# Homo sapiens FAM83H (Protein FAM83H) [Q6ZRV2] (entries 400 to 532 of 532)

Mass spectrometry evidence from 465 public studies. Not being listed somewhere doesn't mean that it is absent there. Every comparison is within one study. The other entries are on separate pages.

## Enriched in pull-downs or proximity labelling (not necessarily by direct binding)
anti-BAF155 pull-down vs rabbit IgG control [co-immunoprecipitations from nuclear fractions of human LNCaP-AR cells]: quantified only in BAF155 LNCaP-AR (n=2)
GFP-IQSEC1 variant 4 pull-down vs GFP alone [GFP-Trap pull-downs from human PC3 prostate cancer cells]: quantified only in IQSEC1 v4 (n=3)
myc-BirA*-TLE1 proximity labelling vs myc-BirA* alone [streptavidin pull-downs from human U2OS cells expressing myc-BirA* constructs]: quantified only in TLE1 bait (n=2)
myc-BirA*-TLE3 proximity labelling vs myc-BirA* alone [streptavidin pull-downs from human U2OS cells expressing myc-BirA* constructs]: quantified only in TLE3 bait (n=2)

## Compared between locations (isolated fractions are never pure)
late vs early endosomes, infected without amphotericin B [Homo sapiens A549 cells]: 1.5-fold lower (n=3)
cultured fibroblasts vs cultured keratinocytes [Homo sapiens]: quantified only in keratinocytes (n=5)
foreskin fibroblasts vs H9 embryonic stem cells [Homo sapiens]: 1.3-fold higher (n=3)
foreskin fibroblasts vs HS980 embryonic stem cells [Homo sapiens]: 1.3-fold higher (n=3)
nuclear fraction vs cytoplasmic fraction [Homo sapiens HEK293F cells]: 2.3-fold higher (n=4)
microsomes vs cell lysate [human HEK293T cells expressing cleavable epitope-tagged SEC61b]: 1.9-fold higher (n=3)
hepatic stellate cells vs hepatocytes [Homo sapiens]: 14-fold lower (n=3)
HepG2 cells vs PH5CH hepatocytes [Homo sapiens]: 1.6-fold lower (n=3)
HLE cells vs PH5CH hepatocytes [Homo sapiens]: 25-fold lower (n=3)
HT-29 cells vs iPSCs [Homo sapiens]: 2.6-fold higher (n=3)
liver sinusoidal endothelial cells vs hepatocytes [Homo sapiens]: 33-fold lower (n=3)
MCF-7 vs HEK293 cells [Homo sapiens]: 15-fold higher (n=3)
islets vs exocrine tissue, non-pregnant [Homo sapiens]: 1.7-fold lower (n=6)
RKO cells vs iPSCs [Homo sapiens]: 4.1-fold higher (n=3)
SCC-25 cells vs HSC-6 cells [Homo sapiens]: 1.6-fold higher (n=3)

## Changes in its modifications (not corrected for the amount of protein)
S1003 phosphorylation (Q6ZRV2): 10% serum (10 min) vs untreated [human DLD-1 cells]: 2.4-fold higher (n=4)
S1003 phosphorylation (Q6ZRV2): glucagon vs vehicle [human hepatocellular carcinoma cells, phosphopeptide-enriched]: 4-fold higher (n=4)
S1003 phosphorylation (Q6ZRV2): 10% serum (10 min) vs untreated [human MIA PaCa-2 cells]: 1.5-fold higher (n=4)
S1003 phosphorylation (Q6ZRV2): 2 µM rosiglitazone vs solvent control [differentiated human SGBS adipocytes at day 12]: quantified only in rosiglitazone (n=4)
S1003 phosphorylation (Q6ZRV2): differentiated adipocytes (solvent) vs preadipocytes [differentiated human SGBS adipocytes at day 12 vs human SGBS preadipocytes]: quantified only in preadipocytes (n=4)
S1003 phosphorylation (Q6ZRV2): LB-100 (4 µM, 12 h) vs untreated [human SW-480 colorectal adenocarcinoma cells]: 2.2-fold higher (n=4)
S1009 phosphorylation (Q6ZRV2): 10% serum (10 min) vs untreated [human BT-474 cells]: 2.3-fold lower (n=4)
S1009 phosphorylation (Q6ZRV2): 10% serum (10 min) vs untreated [human HaCaT cells]: 7.3-fold lower (n=4)
S1025 phosphorylation (Q6ZRV2): 30 min anti-IgM stimulation vs unstimulated, both with DMSO solvent [human BL-2 Burkitt lymphoma cells]: 1.8-fold higher (n=2)
S1025 phosphorylation (Q6ZRV2): 10% serum (10 min) vs untreated [human BT-474 cells]: 1.9-fold higher (n=4)
S1025 phosphorylation (Q6ZRV2): 10% serum (10 min) vs untreated [human cardiac myocytes (HCM) in culture]: 2.9-fold higher (n=4)
S1025 phosphorylation (Q6ZRV2): 10% serum (10 min) vs untreated [human DLD-1 cells]: 9.2-fold higher (n=4)
S1025 phosphorylation (Q6ZRV2): MRTX1257 (24 h) vs DMSO [human NCI-H358 lung cancer cells]: 2-fold lower (n=4)
S1025 phosphorylation (Q6ZRV2): 10% serum (10 min) vs untreated [human HaCaT cells]: 5.9-fold higher (n=4)
S1025 phosphorylation (Q6ZRV2): 10% serum (10 min) vs untreated [human HepG2 cells]: 5.5-fold higher (n=4)
S1025 phosphorylation (Q6ZRV2): EGF 5 nM (10 min) vs unstimulated in LTED cells [human MCF7 breast cancer cells]: 21-fold higher (n=3)
S1025 phosphorylation (Q6ZRV2): 10% serum (10 min) vs untreated [human MIA PaCa-2 cells]: 2.9-fold higher (n=4)
S1025 phosphorylation (Q6ZRV2): 10% serum (10 min) vs untreated [human ML-1 cells]: 18-fold higher (n=4)
S1025 phosphorylation (Q6ZRV2): brigatinib (2.5 µM, 24 h) vs untreated [human OVCAR-8 ovarian cancer cells]: 2-fold lower (n=3)
S1061 phosphorylation (Q6ZRV2): 10% serum (10 min) vs untreated [human BT-474 cells]: 1.5-fold higher (n=4)
S1061 phosphorylation (Q6ZRV2): 10% serum (10 min) vs untreated [human HaCaT cells]: 11-fold lower (n=4)
S1068 phosphorylation (Q6ZRV2): ZNF217 knockout vs wild type [human RC-K8 lymphoma cell clones]: 2.3-fold higher (n=4)
S1068 phosphorylation (Q6ZRV2): 8 days vs 0 min of differentiation [human pluripotent stem cells differentiating into cerebral organoids]: 1.5-fold lower (n=4)
S1068 phosphorylation (Q6ZRV2): MRTX1257 (72 h) vs DMSO [human SW837 colorectal cancer cells]: 1.4-fold higher (n=4)
S1098 phosphorylation (Q6ZRV2): DYRK1B-SFB overexpression (doxycycline, 36 h) vs DYRK1B control line [human RPE1 epithelial cells]: 1.7-fold higher (n=2)
S1098 phosphorylation (Q6ZRV2): LB-100 (4 µM, 12 h) vs untreated [human SW-480 colorectal adenocarcinoma cells]: 3.2-fold higher (n=4)
S1147 phosphorylation (Q6ZRV2): LB-100 (4 µM, 12 h) vs untreated [human SW-480 colorectal adenocarcinoma cells]: 3.7-fold higher (n=4)
S1147 phosphorylation (Q6ZRV2): MRTX1257 (72 h) vs DMSO [human SW837 colorectal cancer cells]: 1.4-fold lower (n=4)
S411 phosphorylation (Q6ZRV2): 10% serum (10 min) vs untreated [human BT-474 cells]: 1.6-fold lower (n=4)
S411 phosphorylation (Q6ZRV2): 10% serum (10 min) vs untreated [human cardiac myocytes (HCM) in culture]: 1.5-fold lower (n=4)
S513 phosphorylation (Q6ZRV2): 10% serum (10 min) vs untreated [human BT-474 cells]: 95-fold higher (n=4)
S513 phosphorylation (Q6ZRV2): 10% serum (10 min) vs untreated [human cardiac myocytes (HCM) in culture]: 10-fold higher (n=4)
S514 phosphorylation (Q6ZRV2): 10% serum (10 min) vs untreated [human MIA PaCa-2 cells]: 2.9-fold lower (n=4)
S523 phosphorylation (Q6ZRV2): 30 min anti-IgM stimulation vs unstimulated, both with DMSO solvent [human BL-2 Burkitt lymphoma cells]: 1.3-fold lower (n=2)
S523 phosphorylation (Q6ZRV2): 10% serum (10 min) vs untreated [human HaCaT cells]: 2-fold lower (n=4)
S523 phosphorylation (Q6ZRV2): Salmonella infection (30 min) vs uninfected [human HCT116 cells]: 1.7-fold lower (n=3)
S523 phosphorylation (Q6ZRV2): Salmonella infection for 2 h vs 30 min [human HCT116 cells]: 1.6-fold higher (n=3)
S523 phosphorylation (Q6ZRV2): FGF4 (1 h) vs untreated [human MCF-7 breast cancer cells]: 2.8-fold lower (n=3)
S523 phosphorylation (Q6ZRV2): tamoxifen-resistant (TAMR) vs parental, both serum-starved and unstimulated [human MCF7 breast cancer cells]: 3.7-fold lower (n=3)
S523 phosphorylation (Q6ZRV2): cisplatin for 24 h vs untreated, V5-CT45 cells [human OVCAR5 ovarian cancer cells]: 2-fold lower (n=4)
S523 phosphorylation (Q6ZRV2): DYRK1B-SFB overexpression (doxycycline, 36 h) vs DYRK1B control line [human RPE1 epithelial cells]: 1.3-fold lower (n=2)
S523 phosphorylation (Q6ZRV2): DYRK1A(WT)-SFB overexpression vs parental [human RPE-1 retinal pigment epithelial cells]: 2-fold higher (n=4)
S523 phosphorylation (Q6ZRV2): SCF (8 min) vs untreated [human skin-derived mast cells cultured from skin]: 1.7-fold lower (n=3)
S523 phosphorylation (Q6ZRV2): SCF (30 min) vs untreated [human skin-derived mast cells cultured from skin]: 2.4-fold lower (n=3)
S523 phosphorylation (Q6ZRV2): SCF (8 min) vs untreated [human skin-derived mast cells cultured from foreskin tissue]: 1.7-fold lower (n=3)
S523 phosphorylation (Q6ZRV2): SCF (30 min) vs untreated [human skin-derived mast cells cultured from foreskin tissue]: 2.4-fold lower (n=3)
S588 phosphorylation (Q6ZRV2): MRTX1257 (24 h) vs DMSO [human NCI-H358 lung cancer cells]: 1.9-fold lower (n=4)
S647 phosphorylation (Q6ZRV2): 30 min anti-IgM stimulation vs unstimulated, both with DMSO solvent [human BL-2 Burkitt lymphoma cells]: 1.4-fold lower (n=2)
S647 phosphorylation (Q6ZRV2): Salmonella infection (30 min) vs uninfected [human HCT116 cells]: 2.4-fold lower (n=3)
S647 phosphorylation (Q6ZRV2): LB-100 (4 µM, 12 h) vs untreated [human SW-480 colorectal adenocarcinoma cells]: 2.2-fold higher (n=4)
S670 phosphorylation (Q6ZRV2): MRTX1257 (24 h) vs DMSO [human MIA PaCa-2 pancreatic cancer cells]: 2.5-fold higher (n=4)
S685 phosphorylation (Q6ZRV2): 10% serum (10 min) vs untreated [human DLD-1 cells]: 29-fold lower (n=4)
S691 phosphorylation (Q6ZRV2): 10% serum (10 min) vs untreated [human BT-474 cells]: 4.3-fold lower (n=4)
S691 phosphorylation (Q6ZRV2): 10% serum (10 min) vs untreated [human HaCaT cells]: 5.5-fold lower (n=4)
S716 phosphorylation (Q6ZRV2): 10% serum (10 min) vs untreated [human HaCaT cells]: 1.6-fold lower (n=4)
S759 phosphorylation (Q6ZRV2): 10% serum (10 min) vs untreated [human BT-474 cells]: 2.1-fold higher (n=4)
S785 phosphorylation (Q6ZRV2): 30 min anti-IgM stimulation vs unstimulated, both with DMSO solvent [human BL-2 Burkitt lymphoma cells]: 1.6-fold higher (n=2)
S785 phosphorylation (Q6ZRV2): 10% serum (10 min) vs untreated [human cardiac myocytes (HCM) in culture]: 1.6-fold lower (n=4)
S785 phosphorylation (Q6ZRV2): 10% serum (10 min) vs untreated [human HaCaT cells]: 1.7-fold lower (n=4)
S785 phosphorylation (Q6ZRV2): cisplatin for 24 h vs untreated, V5 control cells [human OVCAR5 ovarian cancer cells]: 1.8-fold lower (n=4)
S785 phosphorylation (Q6ZRV2): cisplatin for 24 h vs untreated, V5-CT45 cells [human OVCAR5 ovarian cancer cells]: 3.5-fold lower (n=4)
S785 phosphorylation (Q6ZRV2): brigatinib (2.5 µM, 24 h) vs untreated [human OVCAR-8 ovarian cancer cells]: 1.7-fold lower (n=3)
S828 phosphorylation (Q6ZRV2): 10% serum (10 min) vs untreated [human HaCaT cells]: 4.8-fold lower (n=4)
S828 phosphorylation (Q6ZRV2): vvDD-IL2 vaccinia virus infection vs mock [human PANC-1 pancreatic carcinoma cells]: 1.9-fold lower (n=4)
S844 phosphorylation (Q6ZRV2): hypoxia and glucose deprivation vs normoxia and glucose-replete [human 5637 bladder cancer cells]: 2.6-fold lower (n=3)
S844 phosphorylation (Q6ZRV2): LB-100 (4 µM, 12 h) vs untreated [human SW-480 colorectal adenocarcinoma cells]: 2.2-fold higher (n=4)
S850 phosphorylation (Q6ZRV2): 10% serum (10 min) vs untreated [human cardiac myocytes (HCM) in culture]: 4.1-fold higher (n=4)
S850 phosphorylation (Q6ZRV2): Salmonella infection (30 min) vs uninfected [human HCT116 cells]: 1.9-fold higher (n=3)
S850 phosphorylation (Q6ZRV2): 10% serum (10 min) vs untreated [human ML-1 cells]: 2.1-fold higher (n=4)
S850 phosphorylation (Q6ZRV2): cisplatin for 24 h vs untreated, V5-CT45 cells [human OVCAR5 ovarian cancer cells]: 2.9-fold higher (n=4)
S867 phosphorylation (Q6ZRV2): 10% serum (10 min) vs untreated [human HaCaT cells]: 2.1-fold lower (n=4)
S870 phosphorylation (Q6ZRV2): hypoxia and glucose deprivation vs normoxia and glucose-replete [human 5637 bladder cancer cells]: 1.7-fold lower (n=3)
S870 phosphorylation (Q6ZRV2): tamoxifen-resistant (TAMR) vs parental, both serum-starved and unstimulated [human MCF7 breast cancer cells]: 4.7-fold lower (n=3)
S870 phosphorylation (Q6ZRV2): cisplatin for 24 h vs untreated, V5-CT45 cells [human OVCAR5 ovarian cancer cells]: 2.2-fold higher (n=4)
S870 phosphorylation (Q6ZRV2): 2 µM rosiglitazone vs solvent control [differentiated human SGBS adipocytes at day 12]: 2.1-fold higher (n=4)
S870 phosphorylation (Q6ZRV2): differentiated adipocytes (solvent) vs preadipocytes [differentiated human SGBS adipocytes at day 12 vs human SGBS preadipocytes]: 3.4-fold lower (n=4)
S881 phosphorylation (Q6ZRV2): FGF7 (8 min) vs untreated [human BT20 breast cancer cells]: 4.5-fold lower (n=2)
S881 phosphorylation (Q6ZRV2): tamoxifen-resistant (TAMR) vs parental, both serum-starved and unstimulated [human MCF7 breast cancer cells]: 5.1-fold lower (n=3)
S892 phosphorylation (Q6ZRV2): hypoxia and glucose deprivation vs normoxia and glucose-replete [human 5637 bladder cancer cells]: 1.6-fold lower (n=3)
S892 phosphorylation (Q6ZRV2): tamoxifen-resistant (TAMR) vs parental, both serum-starved and unstimulated [human MCF7 breast cancer cells]: 4.1-fold lower (n=3)
S9 phosphorylation (Q6ZRV2): MRTX1257 (72 h) vs DMSO [human SW837 colorectal cancer cells]: 1.8-fold higher (n=4)
S903 phosphorylation (Q6ZRV2): tamoxifen-resistant (TAMR) vs parental, both serum-starved and unstimulated [human MCF7 breast cancer cells]: 5.6-fold lower (n=3)
S914 phosphorylation (Q6ZRV2): hypoxia and glucose deprivation vs normoxia and glucose-replete [human 5637 bladder cancer cells]: 1.5-fold lower (n=3)
S914 phosphorylation (Q6ZRV2): tamoxifen-resistant (TAMR) vs parental, both serum-starved and unstimulated [human MCF7 breast cancer cells]: 5.9-fold lower (n=3)
S914 phosphorylation (Q6ZRV2): cisplatin for 24 h vs untreated, V5-CT45 cells [human OVCAR5 ovarian cancer cells]: 1.6-fold lower (n=4)
S914 phosphorylation (Q6ZRV2): DYRK1A(WT)-SFB overexpression vs parental [human RPE-1 retinal pigment epithelial cells]: 1.9-fold higher (n=4)
S914 phosphorylation (Q6ZRV2): kinase-dead DYRK1A(K188R)-SFB vs wild-type DYRK1A-SFB overexpression [human RPE-1 retinal pigment epithelial cells]: 1.3-fold lower (n=4)
S924 phosphorylation (Q6ZRV2): DYRK1A(WT)-SFB overexpression vs parental [human RPE-1 retinal pigment epithelial cells]: 2-fold higher (n=4)
S924 phosphorylation (Q6ZRV2): kinase-dead DYRK1A(K188R)-SFB vs wild-type DYRK1A-SFB overexpression [human RPE-1 retinal pigment epithelial cells]: 1.4-fold lower (n=4)
S924 phosphorylation (Q6ZRV2): MRTX1257 (24 h) vs DMSO [human SW837 colorectal cancer cells]: 1.3-fold lower (n=4)
S925 phosphorylation (Q6ZRV2): tamoxifen-resistant (TAMR) vs parental, both serum-starved and unstimulated [human MCF7 breast cancer cells]: 10-fold lower (n=3)
S925 phosphorylation (Q6ZRV2): DYRK1A(WT)-SFB overexpression vs parental [human RPE-1 retinal pigment epithelial cells]: 1.9-fold higher (n=4)
S925 phosphorylation (Q6ZRV2): kinase-dead DYRK1A(K188R)-SFB vs wild-type DYRK1A-SFB overexpression [human RPE-1 retinal pigment epithelial cells]: 1.3-fold lower (n=4)
S925 phosphorylation (Q6ZRV2): LB-100 (4 µM, 12 h) vs untreated [human SW-480 colorectal adenocarcinoma cells]: 1.6-fold higher (n=4)
S936 phosphorylation (Q6ZRV2): hypoxia and glucose deprivation vs normoxia and glucose-replete [human 5637 bladder cancer cells]: 1.6-fold lower (n=3)
S936 phosphorylation (Q6ZRV2): 10% serum (10 min) vs untreated [human BT-474 cells]: 1.7-fold lower (n=4)
S936 phosphorylation (Q6ZRV2): 10% serum (10 min) vs untreated [human cardiac myocytes (HCM) in culture]: 2.1-fold lower (n=4)
S936 phosphorylation (Q6ZRV2): glucagon vs vehicle [human hepatocellular carcinoma cells, phosphopeptide-enriched]: 2.7-fold higher (n=4)
S936 phosphorylation (Q6ZRV2): tamoxifen-resistant (TAMR) vs parental, both serum-starved and unstimulated [human MCF7 breast cancer cells]: 3.9-fold lower (n=3)
S936 phosphorylation (Q6ZRV2): 10% serum (10 min) vs untreated [human ML-1 cells]: 1.8-fold lower (n=4)
S936 phosphorylation (Q6ZRV2): DYRK1A(WT)-SFB overexpression vs parental [human RPE-1 retinal pigment epithelial cells]: 1.7-fold higher (n=4)
S945 phosphorylation (Q6ZRV2): hypoxia and glucose deprivation vs normoxia and glucose-replete [human 5637 bladder cancer cells]: quantified only in 5637 normoxia (n=3)
S974 phosphorylation (Q6ZRV2): Salmonella infection (30 min) vs uninfected [human HCT116 cells]: 1.6-fold higher (n=3)
S974 phosphorylation (Q6ZRV2): lapatinib (24 h) vs DMSO [human OE19 oesophageal adenocarcinoma cells]: 2-fold lower (n=3)
S974 phosphorylation (Q6ZRV2): MRTX1257 (24 h) vs DMSO [human SW837 colorectal cancer cells]: 1.4-fold lower (n=4)
S974 phosphorylation (Q6ZRV2): lipid-tethered Siglec-9 glycopolypeptide vs vehicle, both with LPS for 5 min [CMAS knockout THP-1 macrophages stimulated with LPS]: 1.3-fold higher (n=3)
S998 phosphorylation (Q6ZRV2): hypoxia and glucose deprivation vs normoxia and glucose-replete [human 5637 bladder cancer cells]: 2.1-fold lower (n=3)
S998 phosphorylation (Q6ZRV2): 10% serum (10 min) vs untreated [human cardiac myocytes (HCM) in culture]: 2.4-fold higher (n=4)
S998 phosphorylation (Q6ZRV2): 10% serum (10 min) vs untreated [human DLD-1 cells]: 1.8-fold higher (n=4)
S998 phosphorylation (Q6ZRV2): tamoxifen-resistant (TAMR) vs parental, both serum-starved and unstimulated [human MCF7 breast cancer cells]: 5-fold lower (n=3)
S998 phosphorylation (Q6ZRV2): LB-100 (4 µM, 12 h) vs untreated [human SW-480 colorectal adenocarcinoma cells]: 2.3-fold higher (n=4)
T1065 phosphorylation (Q6ZRV2): LB-100 (4 µM, 12 h) vs untreated [human SW-480 colorectal adenocarcinoma cells]: 2.6-fold higher (n=4)
T883 phosphorylation (Q6ZRV2): 8 days vs 0 min of differentiation [human pluripotent stem cells differentiating into cerebral organoids]: 1.4-fold lower (n=4)
T888 phosphorylation (Q6ZRV2): 10% serum (10 min) vs untreated [human HaCaT cells]: 29-fold lower (n=4)